Title: Bacteroides thetaiotaomicron rplM, 50S ribosomal protein L13

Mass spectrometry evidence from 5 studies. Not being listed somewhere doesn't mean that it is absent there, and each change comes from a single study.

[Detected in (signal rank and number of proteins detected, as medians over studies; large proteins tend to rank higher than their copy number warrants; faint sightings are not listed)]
- cultured cells (Bacteroides thetaiotaomicron with Agathobacter rectalis): no. 38 of 2000 (1 study)
- cultured cells: no. 82 of 1900 (4 studies, 40 to 520)

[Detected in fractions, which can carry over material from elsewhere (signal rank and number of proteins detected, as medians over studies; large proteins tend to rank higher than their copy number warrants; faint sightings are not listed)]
- cultured cells, membranes: no. 65 of 3200 (1 study)

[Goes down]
- Bacteroides thetaiotaomicron VPI-5482 cultures in minimal medium | egg-white protein vs glucose as sole carbon source | 1.6x (n=3)
- Bacteroides thetaiotaomicron VPI-5482 cultures in minimal medium | egg-white protein vs yeast protein as sole carbon source | 1.6x (n=4)